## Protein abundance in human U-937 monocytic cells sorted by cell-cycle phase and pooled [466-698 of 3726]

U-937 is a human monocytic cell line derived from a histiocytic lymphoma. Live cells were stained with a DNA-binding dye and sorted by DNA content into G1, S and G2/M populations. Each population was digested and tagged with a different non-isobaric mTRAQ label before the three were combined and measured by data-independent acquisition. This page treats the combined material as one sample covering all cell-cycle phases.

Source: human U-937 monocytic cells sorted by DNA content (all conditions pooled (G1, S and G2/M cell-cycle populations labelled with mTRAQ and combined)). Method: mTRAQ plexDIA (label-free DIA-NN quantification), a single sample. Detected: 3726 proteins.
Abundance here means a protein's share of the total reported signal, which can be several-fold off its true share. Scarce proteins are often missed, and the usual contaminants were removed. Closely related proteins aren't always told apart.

| rank | gene | accession | description | abundance (%) |
| --- | --- | --- | --- | --- |
| 466 | SCP2 | P22307 | Sterol carrier protein 2 | 0.038 |
| 467 | VRK1 | Q99986 | Serine/threonine-protein kinase VRK1 | 0.038 |
| 468 | VARS1 | P26640 | Valine--tRNA ligase | 0.038 |
| 469 | PRDX4 | Q13162 | Peroxiredoxin-4 | 0.038 |
| 470 | SRSF10 | O75494 | Serine/arginine-rich splicing factor 10 | 0.038 |
| 471 | OLA1 | Q9NTK5 | Obg-like ATPase 1 | 0.038 |
| 472 | CSDE1 | O75534 | Cold shock domain-containing protein E1 | 0.038 |
| 473 | ATP5F1C | P36542 | ATP synthase F(1) complex subunit gamma, mitochondrial | 0.038 |
| 474 | CLTC | Q00610 | Clathrin heavy chain 1 | 0.038 |
| 475 | PSMC2 | P35998 | 26S proteasome regulatory subunit 7 | 0.038 |
| 476 | CES1P1 | Q9UKY3 | Putative inactive carboxylesterase 4 | 0.038 |
| 477 | COPB2 | P35606 | Coatomer subunit beta' | 0.038 |
| 478 | ANXA4 | P09525 | Annexin A4 | 0.038 |
| 479 | SMC1A | Q14683 | Structural maintenance of chromosomes protein 1A | 0.038 |
| 480 | SF3B6 | Q9Y3B4 | Splicing factor 3B subunit 6 | 0.038 |
| 481 | CREG1 | O75629 | Protein CREG1 | 0.038 |
| 482 | PFKP | Q01813 | ATP-dependent 6-phosphofructokinase, platelet type | 0.038 |
| 483 | MNDA | P41218 | Myeloid cell nuclear differentiation antigen | 0.038 |
| 484 | PTGES3 | Q15185 | Prostaglandin E synthase 3 | 0.037 |
| 485 | PSMA7 | O14818 | Proteasome subunit alpha type-7 | 0.037 |
| 486 | ATP6V1E1 | P36543 | V-type proton ATPase subunit E 1 | 0.037 |
| 487 | CTSC | P53634 | Dipeptidyl peptidase 1 | 0.037 |
| 488 | PSMA4 | P25789 | Proteasome subunit alpha type-4 | 0.037 |
| 489 | RPS21 | P63220 | Small ribosomal subunit protein eS21 | 0.037 |
| 490 | DHFR | P00374 | Dihydrofolate reductase | 0.037 |
| 491 | DLD | P09622 | Dihydrolipoyl dehydrogenase, mitochondrial | 0.037 |
| 492 | SKP1 | P63208 | S-phase kinase-associated protein 1 | 0.037 |
| 493 | RANBP6 | O60518 | Ran-binding protein 6 | 0.037 |
| 494 | UBE2N | P61088 | Ubiquitin-conjugating enzyme E2 N | 0.037 |
| 495 | PSMC3 | P17980 | 26S proteasome regulatory subunit 6A | 0.037 |
| 496 | HSPH1 | Q92598 | Heat shock protein 105 kDa | 0.037 |
| 497 | RBBP7 | Q16576 | Histone-binding protein RBBP7 | 0.036 |
| 498 | OSTF1 | Q92882 | Osteoclast-stimulating factor 1 | 0.036 |
| 499 | BOLA2 | Q9H3K6 | BolA-like protein 2 | 0.036 |
| 500 | CAND1 | Q86VP6 | Cullin-associated NEDD8-dissociated protein 1 | 0.036 |
| 501 | ANXA5 | P08758 | Annexin A5 | 0.036 |
| 502 | ALDH18A1 | P54886 | Delta-1-pyrroline-5-carboxylate synthase | 0.036 |
| 503 | KGD4 | P82909 | Alpha-ketoglutarate dehydrogenase component 4 | 0.036 |
| 504 | DDX24 | Q9GZR7 | ATP-dependent RNA helicase DDX24 | 0.036 |
| 505 | GOLGA3 | Q08378 | Golgin subfamily A member 3 | 0.036 |
| 506 | ADI1 | Q9BV57 | Acireductone dioxygenase | 0.036 |
| 507 | KDM1A | O60341 | Lysine-specific histone demethylase 1A | 0.036 |
| 508 | ILF3 | Q12906 | Interleukin enhancer-binding factor 3 | 0.036 |
| 509 | RAB1B | Q9H0U4 | Ras-related protein Rab-1B | 0.036 |
| 510 | PLEC | Q15149 | Plectin | 0.036 |
| 511 | SRSF6 | Q13247 | Serine/arginine-rich splicing factor 6 | 0.036 |
| 512 | EHD4 | Q9H223 | EH domain-containing protein 4 | 0.036 |
| 513 | ACTN1 | P12814 | Alpha-actinin-1 | 0.036 |
| 514 | DHX15 | O43143 | ATP-dependent RNA helicase DHX15 | 0.035 |
| 515 | PPIH | O43447 | Peptidyl-prolyl cis-trans isomerase H | 0.035 |
| 516 | THOP1 | P52888 | Thimet oligopeptidase | 0.035 |
| 517 | PDHA1 | P08559 | Pyruvate dehydrogenase E1 component subunit alpha, somatic form, mitochondrial | 0.035 |
| 518 | HYOU1 | Q9Y4L1 | Hypoxia up-regulated protein 1 | 0.035 |
| 519 | MGME1 | Q9BQP7 | Mitochondrial genome maintenance exonuclease 1 | 0.035 |
| 520 | RPS16 | P62249 | Small ribosomal subunit protein uS9 | 0.035 |
| 521 | MBD3 | O95983 | Methyl-CpG-binding domain protein 3 | 0.035 |
| 522 | PSMB8 | P28062 | Proteasome subunit beta type-8 | 0.035 |
| 523 | IPO7 | O95373 | Importin-7 | 0.035 |
| 524 | SMCHD1 | A6NHR9 | Structural maintenance of chromosomes flexible hinge domain-containing protein 1 | 0.035 |
| 525 | SNRPE | P62304 | Small nuclear ribonucleoprotein E | 0.035 |
| 526 | SPTAN1 | Q13813 | Spectrin alpha chain, non-erythrocytic 1 | 0.034 |
| 527 | EIF3A | Q14152 | Eukaryotic translation initiation factor 3 subunit A | 0.034 |
| 528 | SSBP1 | Q04837 | Single-stranded DNA-binding protein, mitochondrial | 0.034 |
| 529 | EIF6 | P56537 | Eukaryotic translation initiation factor 6 | 0.034 |
| 530 | SRP14 | P37108 | Signal recognition particle 14 kDa protein | 0.034 |
| 531 | LYZ | P61626 | Lysozyme C | 0.034 |
| 532 | SHMT1 | P34896 | Serine hydroxymethyltransferase, cytosolic | 0.034 |
| 533 | CNDP2 | Q96KP4 | Cytosolic non-specific dipeptidase | 0.034 |
| 534 | EIF3G | O75821 | Eukaryotic translation initiation factor 3 subunit G | 0.034 |
| 535 | WDR1 | O75083 | WD repeat-containing protein 1 | 0.034 |
| 536 | CCT7 | Q99832 | T-complex protein 1 subunit eta | 0.034 |
| 537 | CSTB | P04080 | Cystatin-B | 0.034 |
| 538 | RPL18A | Q02543 | Large ribosomal subunit protein eL20 | 0.034 |
| 539 | LMNA | P02545 | Prelamin-A/C | 0.034 |
| 540 | ECH1 | Q13011 | Delta(3,5)-Delta(2,4)-dienoyl-CoA isomerase, mitochondrial | 0.034 |
| 541 | GMPS | P49915 | GMP synthase [glutamine-hydrolyzing] | 0.034 |
| 542 | ADH5 | P11766 | Alcohol dehydrogenase class-3 | 0.034 |
| 543 | KARS1 | Q15046 | Lysine--tRNA ligase | 0.034 |
| 544 | COPG1 | Q9Y678 | Coatomer subunit gamma-1 | 0.033 |
| 545 | SART3 | Q15020 | Spliceosome associated factor 3, U4/U6 recycling protein | 0.033 |
| 546 | RFC1 | P35251 | Replication factor C subunit 1 | 0.033 |
| 547 | NIT2 | Q9NQR4 | Omega-amidase NIT2 | 0.033 |
| 548 | PGLS | O95336 | 6-phosphogluconolactonase | 0.033 |
| 549 | MPHOSPH10 | O00566 | U3 small nucleolar ribonucleoprotein protein MPP10 | 0.033 |
| 550 | PITRM1 | Q5JRX3 | Presequence protease, mitochondrial | 0.033 |
| 551 | SNRPA1 | P09661 | U2 small nuclear ribonucleoprotein A' | 0.033 |
| 552 | PLP2 | Q04941 | Proteolipid protein 2 | 0.033 |
| 553 | NUTF2 | P61970 | Nuclear transport factor 2 | 0.033 |
| 554 | NOP2 | P46087 | 28S rRNA (cytosine(4447)-C(5))-methyltransferase | 0.033 |
| 555 | ACP1 | P24666 | Low molecular weight phosphotyrosine protein phosphatase | 0.033 |
| 556 | LMAN2 | Q12907 | Vesicular integral-membrane protein VIP36 | 0.033 |
| 557 | CAPRIN1 | Q14444 | Caprin-1 | 0.033 |
| 558 | SH3BGRL | O75368 | Adapter SH3BGRL | 0.033 |
| 559 | MTREX | P42285 | Exosome RNA helicase MTR4 | 0.033 |
| 560 | PTPRC | P08575 | Receptor-type tyrosine-protein phosphatase C | 0.033 |
| 561 | JPT1 | Q9UK76 | Jupiter microtubule associated homolog 1 | 0.033 |
| 562 | HADH | Q16836 | Hydroxyacyl-coenzyme A dehydrogenase, mitochondrial | 0.033 |
| 563 | TPP2 | P29144 | Tripeptidyl-peptidase 2 | 0.033 |
| 564 | CLIC4 | Q9Y696 | Chloride intracellular channel protein 4 | 0.032 |
| 565 | PTGES2 | Q9H7Z7 | Prostaglandin E synthase 2 | 0.032 |
| 566 | PSMA6 | P60900 | Proteasome subunit alpha type-6 | 0.032 |
| 567 | SNRPC | P09234 | U1 small nuclear ribonucleoprotein C | 0.032 |
| 568 | HMGB3 | O15347 | High mobility group protein B3 | 0.032 |
| 569 | RUVBL1 | Q9Y265 | RuvB-like 1 | 0.032 |
| 570 | RPL19 | P84098 | Large ribosomal subunit protein eL19 | 0.032 |
| 571 | DHX33 | Q9H6R0 | ATP-dependent RNA helicase DHX33 | 0.032 |
| 572 | TRIP11 | Q15643 | Thyroid receptor-interacting protein 11 | 0.032 |
| 573 | CSRP1 | P21291 | Cysteine and glycine-rich protein 1 | 0.032 |
| 574 | UCHL5 | Q9Y5K5 | Ubiquitin carboxyl-terminal hydrolase isozyme L5 | 0.032 |
| 575 | RRBP1 | Q9P2E9 | Ribosome-binding protein 1 | 0.032 |
| 576 | ASAH1 | Q13510 | Acid ceramidase | 0.032 |
| 577 | RPS15 | P62841 | Small ribosomal subunit protein uS19 | 0.032 |
| 578 | COX5B | P10606 | Cytochrome c oxidase subunit 5B, mitochondrial | 0.032 |
| 579 | PGM2 | Q96G03 | Phosphopentomutase | 0.032 |
| 580 | CDV3 | Q9UKY7 | Protein CDV3 homolog | 0.032 |
| 581 | SNRPD2 | P62316 | Small nuclear ribonucleoprotein Sm D2 | 0.032 |
| 582 | HNRNPH1 | P31943 | Heterogeneous nuclear ribonucleoprotein H | 0.032 |
| 583 | PPP2R1A | P30153 | Serine/threonine-protein phosphatase 2A 65 kDa regulatory subunit A alpha isoform | 0.032 |
| 584 | CSNK2A1 | P68400 | Casein kinase II subunit alpha | 0.032 |
| 585 | PSMB4 | P28070 | Proteasome subunit beta type-4 | 0.032 |
| 586 | CNPY3 | Q9BT09 | Protein canopy homolog 3 | 0.031 |
| 587 | PSIP1 | O75475 | PC4 and SFRS1-interacting protein | 0.031 |
| 588 | MKI67 | P46013 | Proliferation marker protein Ki-67 | 0.031 |
| 589 | TIMM13 | Q9Y5L4 | Mitochondrial import inner membrane translocase subunit Tim13 | 0.031 |
| 590 | SMS | P52788 | Spermine synthase | 0.031 |
| 591 | NAA50 | Q9GZZ1 | N-alpha-acetyltransferase 50 | 0.031 |
| 592 | DYNLRB1 | Q9NP97 | Dynein light chain roadblock-type 1 | 0.031 |
| 593 | TSNAX | Q99598 | Translin-associated protein X | 0.031 |
| 594 | BCAP31 | P51572 | B-cell receptor-associated protein 31 | 0.031 |
| 595 | IKZF1 | Q13422 | DNA-binding protein Ikaros | 0.031 |
| 596 | ACAT1 | P24752 | Acetyl-CoA acetyltransferase, mitochondrial | 0.031 |
| 597 | SHC1 | P29353 | SHC-transforming protein 1 | 0.031 |
| 598 | ADK | P55263 | Adenosine kinase | 0.031 |
| 599 | ELAVL1 | Q15717 | ELAV-like protein 1 | 0.031 |
| 600 | TXNDC17 | Q9BRA2 | Thioredoxin domain-containing protein 17 | 0.031 |
| 601 | NASP | P49321 | Nuclear autoantigenic sperm protein | 0.031 |
| 602 | DAZAP1 | Q96EP5 | DAZ-associated protein 1 | 0.031 |
| 603 | PSMA2 | P25787 | Proteasome subunit alpha type-2 | 0.031 |
| 604 | EWSR1 | Q01844 | RNA-binding protein EWS | 0.031 |
| 605 | UBE2V2 | Q15819 | Ubiquitin-conjugating enzyme E2 variant 2 | 0.031 |
| 606 | MESD | Q14696 | LRP chaperone MESD | 0.031 |
| 607 | CNPY2 | Q9Y2B0 | Protein canopy homolog 2 | 0.031 |
| 608 | LUC7L2 | Q9Y383 | Putative RNA-binding protein Luc7-like 2 | 0.03 |
| 609 | TOMM20 | Q15388 | Mitochondrial import receptor subunit TOM20 homolog | 0.03 |
| 610 | PSMD11 | O00231 | 26S proteasome non-ATPase regulatory subunit 11 | 0.03 |
| 611 | ACAT2 | Q9BWD1 | Acetyl-CoA acetyltransferase, cytosolic | 0.03 |
| 612 | EIF1 | P41567 | Eukaryotic translation initiation factor 1 | 0.03 |
| 613 | LARS1 | Q9P2J5 | Leucine--tRNA ligase, cytoplasmic | 0.03 |
| 614 | SSR1 | P43307 | Translocon-associated protein subunit alpha | 0.03 |
| 615 | NCBP1 | Q09161 | Nuclear cap-binding protein subunit 1 | 0.03 |
| 616 | PGM1 | P36871 | Phosphoglucomutase-1 | 0.03 |
| 617 | ACSL1 | P33121 | Long-chain-fatty-acid--CoA ligase 1 | 0.03 |
| 618 | BSG | P35613 | Basigin | 0.03 |
| 619 | EDC3 | Q96F86 | Enhancer of mRNA-decapping protein 3 | 0.03 |
| 620 | PSMD2 | Q13200 | 26S proteasome non-ATPase regulatory subunit 2 | 0.03 |
| 621 | TBCA | O75347 | Tubulin-specific chaperone A | 0.029 |
| 622 | RPS23 | P62266 | Small ribosomal subunit protein uS12 | 0.029 |
| 623 | ECPAS | Q5VYK3 | Proteasome adapter and scaffold protein ECM29 | 0.029 |
| 624 | SLC3A2 | P08195 | Amino acid transporter heavy chain SLC3A2 | 0.029 |
| 625 | HSD17B10 | Q99714 | 3-hydroxyacyl-CoA dehydrogenase type-2 | 0.029 |
| 626 | PDCD5 | O14737 | Programmed cell death protein 5 | 0.029 |
| 627 | PPT1 | P50897 | Palmitoyl-protein thioesterase 1 | 0.029 |
| 628 | RBM39 | Q14498 | RNA-binding protein 39 | 0.029 |
| 629 | LMNB1 | P20700 | Lamin-B1 | 0.029 |
| 630 | PFDN2 | Q9UHV9 | Prefoldin subunit 2 | 0.029 |
| 631 | MSTO1 | Q9BUK6 | Protein misato homolog 1 | 0.029 |
| 632 | LTV1 | Q96GA3 | Protein LTV1 homolog | 0.029 |
| 633 | GPX1 | P07203 | Glutathione peroxidase 1 | 0.029 |
| 634 | CYCS | P99999 | Cytochrome c | 0.029 |
| 635 | USP5 | P45974 | Ubiquitin carboxyl-terminal hydrolase 5 | 0.029 |
| 636 | FKBP3 | Q00688 | Peptidyl-prolyl cis-trans isomerase FKBP3 | 0.029 |
| 637 | ENOPH1 | Q9UHY7 | Enolase-phosphatase E1 | 0.029 |
| 638 | PSMB7 | Q99436 | Proteasome subunit beta type-7 | 0.029 |
| 639 | B2M | P61769 | Beta-2-microglobulin | 0.029 |
| 640 | POLR2B | P30876 | DNA-directed RNA polymerase II subunit RPB2 | 0.029 |
| 641 | LAP3 | P28838 | Cytosol aminopeptidase | 0.029 |
| 642 | RTRAF | Q9Y224 | RNA transcription, translation and transport factor protein | 0.029 |
| 643 | TOP1 | P11387 | DNA topoisomerase 1 | 0.028 |
| 644 | TFRC | P02786 | Transferrin receptor protein 1 | 0.028 |
| 645 | DNAJB1 | P25685 | DnaJ homolog subfamily B member 1 | 0.028 |
| 646 | DDX5 | P17844 | Probable ATP-dependent RNA helicase DDX5 | 0.028 |
| 647 | FAM91A1 | Q658Y4 | Protein FAM91A1 | 0.028 |
| 648 | MAGOH/MAGOHB | P61326 | Protein mago nashi homolog | 0.028 |
| 649 | S100A9 | P06702 | Protein S100-A9 | 0.028 |
| 650 | PSMD13 | Q9UNM6 | 26S proteasome non-ATPase regulatory subunit 13 | 0.028 |
| 651 | PHF5A | Q7RTV0 | PHD finger-like domain-containing protein 5A | 0.028 |
| 652 | CNN2 | Q99439 | Calponin-2 | 0.028 |
| 653 | SNRPGP15/SNRPG | A8MWD9 | Putative small nuclear ribonucleoprotein G-like protein 15 | 0.028 |
| 654 | ELAC2 | Q9BQ52 | Zinc phosphodiesterase ELAC protein 2 | 0.028 |
| 655 | ARHGEF2 | Q92974 | Rho guanine nucleotide exchange factor 2 | 0.028 |
| 656 | MAPRE1 | Q15691 | Microtubule-associated protein RP/EB family member 1 | 0.028 |
| 657 | NAA15 | Q9BXJ9 | N-alpha-acetyltransferase 15, NatA auxiliary subunit | 0.028 |
| 658 | CIRBP | Q14011 | Cold-inducible RNA-binding protein | 0.028 |
| 659 | PSAP | P07602 | Prosaposin | 0.028 |
| 660 | LETM1 | O95202 | Mitochondrial proton/calcium exchanger protein | 0.028 |
| 661 | GOT2 | P00505 | Aspartate aminotransferase, mitochondrial | 0.028 |
| 662 | HCLS1 | P14317 | Hematopoietic lineage cell-specific protein | 0.028 |
| 663 | ANXA11 | P50995 | Annexin A11 | 0.028 |
| 664 | FBL | P22087 | rRNA 2'-O-methyltransferase fibrillarin | 0.028 |
| 665 | VDAC2 | P45880 | Non-selective voltage-gated ion channel VDAC2 | 0.028 |
| 666 | RANBP3 | Q9H6Z4 | Ran-binding protein 3 | 0.028 |
| 667 | GNS | P15586 | N-acetylglucosamine-6-sulfatase | 0.028 |
| 668 | DNAH6 | Q9C0G6 | Dynein axonemal heavy chain 6 | 0.028 |
| 669 | RAE1 | P78406 | mRNA export factor RAE1 | 0.028 |
| 670 | RANGAP1 | P46060 | Ran GTPase-activating protein 1 | 0.028 |
| 671 | DNAJC8 | O75937 | DnaJ homolog subfamily C member 8 | 0.028 |
| 672 | PRKDC | P78527 | DNA-dependent protein kinase catalytic subunit | 0.028 |
| 673 | ZNF706 | Q9Y5V0 | Zinc finger protein 706 | 0.028 |
| 674 | ARPC5 | O15511 | Actin-related protein 2/3 complex subunit 5 | 0.028 |
| 675 | HADHB | P55084 | Trifunctional enzyme subunit beta, mitochondrial | 0.028 |
| 676 | EFTUD2 | Q15029 | 116 kDa U5 small nuclear ribonucleoprotein component | 0.027 |
| 677 | RBM8A | Q9Y5S9 | RNA-binding protein 8A | 0.027 |
| 678 | GMFG | O60234 | Glia maturation factor gamma | 0.027 |
| 679 | EIF5B | O60841 | Eukaryotic translation initiation factor 5B | 0.027 |
| 680 | ATG3 | Q9NT62 | Ubiquitin-like-conjugating enzyme ATG3 | 0.027 |
| 681 | HINT1 | P49773 | Adenosine 5'-monophosphoramidase HINT1 | 0.027 |
| 682 | SULT1A1 | P50225 | Sulfotransferase 1A1 | 0.027 |
| 683 | RTN4 | Q9NQC3 | Reticulon-4 | 0.027 |
| 684 | G3BP1 | Q13283 | Ras GTPase-activating protein-binding protein 1 | 0.027 |
| 685 | KIF5B | P33176 | Kinesin-1 heavy chain | 0.027 |
| 686 | EIF2S2 | P20042 | Eukaryotic translation initiation factor 2 subunit 2 | 0.027 |
| 687 | SARS1 | P49591 | Serine--tRNA ligase, cytoplasmic | 0.027 |
| 688 | LSM7 | Q9UK45 | U6 snRNA-associated Sm-like protein LSm7 | 0.027 |
| 689 | LPXN | O60711 | Leupaxin | 0.027 |
| 690 | ETFA | P13804 | Electron transfer flavoprotein subunit alpha, mitochondrial | 0.027 |
| 691 | HPRT1 | P00492 | Hypoxanthine-guanine phosphoribosyltransferase | 0.027 |
| 692 | PTPN6 | P29350 | Tyrosine-protein phosphatase non-receptor type 6 | 0.026 |
| 693 | EIF4B | P23588 | Eukaryotic translation initiation factor 4B | 0.026 |
| 694 | WAS | P42768 | Actin nucleation-promoting factor WAS | 0.026 |
| 695 | SEPTIN7 | Q16181 | Septin-7 | 0.026 |
| 696 | PHC2 | Q8IXK0 | Polyhomeotic-like protein 2 | 0.026 |
| 697 | SF3A1 | Q15459 | Splicing factor 3A subunit 1 | 0.026 |
| 698 | CASP6 | P55212 | Caspase-6 | 0.026 |